Neurospora crassa nuo18.4, NADH:ubiquinone oxidoreductase 18.4kD subunit

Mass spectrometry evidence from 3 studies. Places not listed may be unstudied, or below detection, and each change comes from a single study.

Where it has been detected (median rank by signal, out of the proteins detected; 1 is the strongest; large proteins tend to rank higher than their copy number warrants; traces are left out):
* cultured cells | rank 1100 of 3200 (2 studies, 870 to 1300)
* conidia | rank 1400 of 3600 (1 study)
* mycelium | rank 1700 of 3600 (1 study)